## Proteins of the kidney cytosolic fraction from weaned piglets on a standard diet (rows 1–224 of 1573)

Kidney pieces spanning cortex to medulla were taken from weaned hybrid piglets fed a standard post-weaning diet for 30 days. The tissue was homogenized and centrifuged first to remove nuclei and debris, then at 100,000 × g; the supernatant was kept as the cytosolic fraction, with membranes and microsomes pelleted away.

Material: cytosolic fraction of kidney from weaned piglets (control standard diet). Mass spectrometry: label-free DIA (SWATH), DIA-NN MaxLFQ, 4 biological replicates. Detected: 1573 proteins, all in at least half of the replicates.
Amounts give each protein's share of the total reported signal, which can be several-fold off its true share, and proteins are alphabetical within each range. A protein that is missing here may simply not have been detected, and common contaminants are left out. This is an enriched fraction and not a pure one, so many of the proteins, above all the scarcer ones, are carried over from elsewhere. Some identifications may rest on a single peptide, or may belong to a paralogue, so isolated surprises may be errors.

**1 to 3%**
  ALB
  ALDOB
  ASS1
  CRYL1
  FBP1
  GAPDH
  HBB
  PARK7

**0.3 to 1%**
{"gene": "ACADM", "description": ""}
{"gene": "ACY1", "description": ""}
{"gene": "AHSG", "description": ""}
{"gene": "AKR7A2", "description": ""}
{"gene": "ALDH2", "description": ""}
{"gene": "ALDH6A1", "description": ""}
{"gene": "ALDH9A1", "description": ""}
{"gene": "BHMT", "description": ""}
{"gene": "BHMT2", "description": ""}
{"gene": "CAT", "description": ""}
{"gene": "CFL1", "description": ""}
{"gene": "CNDP2", "description": ""}
{"gene": "COMT", "description": ""}
{"gene": "CRYZ", "description": ""}
{"gene": "DDC", "description": ""}
{"gene": "EEF1A1", "description": ""}
{"gene": "ENO1", "description": ""}
{"gene": "GALM", "description": ""}
{"gene": "GATM", "description": ""}
{"gene": "GPD1", "description": ""}
{"gene": "HBA", "description": ""}
{"gene": "HNRNPK", "description": ""}
{"gene": "HSP90AB1", "description": ""}
{"gene": "HSPA8", "description": ""}
{"gene": "HSPD1", "description": ""}
{"gene": "IDH1", "description": ""}
{"gene": "LDHB", "description": ""}
{"gene": "LOC100622246", "description": "Carbonyl reductase (NADPH)"}
{"gene": "MDH1", "description": ""}
{"gene": "MDH2", "description": ""}
{"gene": "NIT2", "description": ""}
{"gene": "NME2", "description": ""}
{"gene": "PCK2", "description": ""}
{"gene": "PEBP1", "description": ""}
{"gene": "PFN1", "description": ""}
{"gene": "PGK1", "description": ""}
{"gene": "PHGDH", "description": ""}
{"gene": "PKM", "description": ""}
{"gene": "PLOD3", "description": ""}
{"gene": "PPIA", "description": ""}
{"gene": "PRDX1", "description": ""}
{"gene": "PRDX2", "description": ""}
{"gene": "PRDX3", "description": ""}
{"gene": "PRDX6", "description": ""}
{"gene": "QDPR", "description": ""}
{"gene": "SDSL", "description": ""}
{"gene": "SLC9A3R1", "description": ""}
{"gene": "SOD1", "description": ""}
{"gene": "TKT", "description": ""}
{"gene": "TPI1", "description": ""}

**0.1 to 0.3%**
{"gene": "ACO1", "protein": ""}
{"gene": "ACO2", "protein": ""}
{"gene": "ACSM2B", "protein": ""}
{"gene": "ACTBL2", "protein": ""}
{"gene": "ADH1C", "protein": ""}
{"gene": "ADH5", "protein": ""}
{"gene": "AFP", "protein": ""}
{"gene": "AGXT2", "protein": ""}
{"gene": "AHNAK", "protein": ""}
{"gene": "AK1", "protein": ""}
{"gene": "AK2", "protein": ""}
{"gene": "AKAP17A", "protein": ""}
{"gene": "AKR1A1", "protein": ""}
{"gene": "ALDH1A1", "protein": ""}
{"gene": "ALDH1L1", "protein": ""}
{"gene": "ALDH4A1", "protein": ""}
{"gene": "ANXA5", "protein": ""}
{"gene": "APOA1", "protein": ""}
{"gene": "ARHGDIA", "protein": ""}
{"gene": "ASL", "protein": ""}
{"gene": "ASRGL1", "protein": ""}
{"gene": "BBOX1", "protein": ""}
{"gene": "BCORL1", "protein": ""}
{"gene": "BDH2", "protein": ""}
{"gene": "BLVRB", "protein": ""}
{"gene": "C3", "protein": ""}
{"gene": "CA2", "protein": ""}
{"gene": "CARHSP1", "protein": ""}
{"gene": "CCSER2", "protein": ""}
{"gene": "CKB", "protein": ""}
{"gene": "CLIC4", "protein": ""}
{"gene": "CMBL", "protein": ""}
{"gene": "CNDP1", "protein": ""}
{"gene": "CNN3", "protein": ""}
{"gene": "CTH", "protein": ""}
{"gene": "CTSB", "protein": ""}
{"gene": "CTSD", "protein": ""}
{"gene": "DAB2", "protein": ""}
{"gene": "DAO", "protein": ""}
{"gene": "DBI", "protein": ""}
{"gene": "DDAH1", "protein": ""}
{"gene": "DPYS", "protein": ""}
{"gene": "DYNC1H1", "protein": ""}
{"gene": "ECHS1", "protein": ""}
{"gene": "EEF2", "protein": ""}
{"gene": "EHHADH", "protein": ""}
{"gene": "ENO3", "protein": ""}
{"gene": "ENOSF1", "protein": ""}
{"gene": "EPHX2", "protein": ""}
{"gene": "ETFA", "protein": ""}
{"gene": "ETFB", "protein": ""}
{"gene": "EZR", "protein": ""}
{"gene": "FABP3", "protein": ""}
{"gene": "FAH", "protein": ""}
{"gene": "FBP2", "protein": ""}
{"gene": "FH", "protein": ""}
{"gene": "GBA3", "protein": ""}
{"gene": "GDI2", "protein": ""}
{"gene": "GK", "protein": ""}
{"gene": "GLO1", "protein": ""}
{"gene": "GMPR2", "protein": ""}
{"gene": "GOT1", "protein": ""}
{"gene": "GPD1L", "protein": ""}
{"gene": "GPI", "protein": ""}
{"gene": "GSTO1", "protein": ""}
{"gene": "GULO", "protein": ""}
{"gene": "HAAO", "protein": ""}
{"gene": "HADH", "protein": ""}
{"gene": "HBE1", "protein": ""}
{"gene": "HEXA", "protein": ""}
{"gene": "HIBADH", "protein": ""}
{"gene": "HNRNPA2B1", "protein": ""}
{"gene": "HNRNPU", "protein": ""}
{"gene": "HSDL2", "protein": ""}
{"gene": "HSP90AA1", "protein": ""}
{"gene": "HSPA1L", "protein": ""}
{"gene": "HSPA6", "protein": ""}
{"gene": "HSPB1", "protein": ""}
{"gene": "HSPE1", "protein": ""}
{"gene": "IDH2", "protein": ""}
{"gene": "KATNAL2", "protein": ""}
{"gene": "KHK", "protein": ""}
{"gene": "KHSRP", "protein": ""}
{"gene": "KRT8", "protein": ""}
{"gene": "KYAT3", "protein": ""}
{"gene": "LAP3", "protein": ""}
{"gene": "LGMN", "protein": ""}
{"gene": "LMNTD1", "protein": ""}
{"gene": "LOC100125542", "protein": "Ig-like domain-containing protein"}
{"gene": "LOC100158003", "protein": "Tubulin alpha chain"}
{"gene": "LOC100302368", "protein": "trypsin"}
{"gene": "LOC100522130", "protein": ""}
{"gene": "LTA4H", "protein": ""}
{"gene": "LYPLA1", "protein": ""}
{"gene": "MIF", "protein": ""}
{"gene": "NCL", "protein": ""}
{"gene": "NEDD8", "protein": ""}
{"gene": "NME3", "protein": ""}
{"gene": "ORM1", "protein": ""}
{"gene": "PBLD", "protein": ""}
{"gene": "PC", "protein": ""}
{"gene": "PCBP1", "protein": ""}
{"gene": "PCK1", "protein": ""}
{"gene": "PDZK1", "protein": ""}
{"gene": "PEPD", "protein": ""}
{"gene": "PFN2", "protein": ""}
{"gene": "PGAM1", "protein": ""}
{"gene": "PGAM2", "protein": ""}
{"gene": "PGLS", "protein": ""}
{"gene": "PNP", "protein": ""}
{"gene": "PODN", "protein": ""}
{"gene": "PRDX5", "protein": ""}
{"gene": "PSAT1", "protein": ""}
{"gene": "PSMA7", "protein": ""}
{"gene": "PTER", "protein": ""}
{"gene": "PTGR2", "protein": ""}
{"gene": "PTMS", "protein": ""}
{"gene": "QPRT", "protein": ""}
{"gene": "RAN", "protein": ""}
{"gene": "RBP5", "protein": ""}
{"gene": "RENBP", "protein": ""}
{"gene": "RNH1", "protein": ""}
{"gene": "S100A6", "protein": ""}
{"gene": "SELENBP1", "protein": ""}
{"gene": "SET", "protein": ""}
{"gene": "SNX12", "protein": ""}
{"gene": "SNX3", "protein": ""}
{"gene": "SOD2", "protein": ""}
{"gene": "SORD", "protein": ""}
{"gene": "ST13", "protein": ""}
{"gene": "SUCLG1", "protein": ""}
{"gene": "SUCLG2", "protein": ""}
{"gene": "SYNE3", "protein": ""}
{"gene": "TAGLN2", "protein": ""}
{"gene": "TALDO1", "protein": ""}
{"gene": "TF", "protein": ""}
{"gene": "TKFC", "protein": ""}
{"gene": "TPM3", "protein": ""}
{"gene": "TPM4", "protein": ""}
{"gene": "TPMT", "protein": ""}
{"gene": "TRAP1", "protein": ""}
{"gene": "TUBA1A", "protein": ""}
{"gene": "TUBA4A", "protein": ""}
{"gene": "TUBB", "protein": ""}
{"gene": "TXN", "protein": ""}
{"gene": "UPB1", "protein": ""}
{"gene": "VAT1", "protein": ""}
{"gene": "VCP", "protein": ""}
{"gene": "VIL1", "protein": ""}
{"gene": "XPNPEP1", "protein": ""}
{"gene": "YWHAB", "protein": ""}
{"gene": "YWHAE", "protein": ""}
{"gene": "YWHAG", "protein": ""}
{"gene": "YWHAZ", "protein": ""}

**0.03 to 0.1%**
  ALDOA
  CCT3
  CDC37
  CDC42
  GOT2
  MYL6
  NAPRT1
  PDIA3
  SMS
  TMSB4
  TPD52
  VPS26A

Gluconeogenic and glycolytic enzymes (FBP1, ALDOB, GAPDH, PCK2) and amino acid enzymes such as ASS1, BHMT and GATM rank high, as expected for proximal tubule cytosol. Albumin and hemoglobin chains come from blood and filtrate retained in the tissue. Mitochondrial proteins such as PCK2, ACADM, HSPD1 and ALDH2 show that the fraction also holds some matrix protein released during homogenization.